== Felis catus A0ABI7YU38 – C4a anaphylatoxin ==

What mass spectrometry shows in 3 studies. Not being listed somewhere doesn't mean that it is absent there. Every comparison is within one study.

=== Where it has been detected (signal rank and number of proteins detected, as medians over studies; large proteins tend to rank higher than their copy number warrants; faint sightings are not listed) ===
• blood serum  #9 of 140 (1 study)
• renal medulla  #37 of 2400 (1 study)
• renal cortex  #110 of 2600 (1 study)

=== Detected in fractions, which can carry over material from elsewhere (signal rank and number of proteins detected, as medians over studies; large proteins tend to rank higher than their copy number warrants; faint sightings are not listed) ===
• kidney, amyloid fibril extract  #14 of 390 (1 study)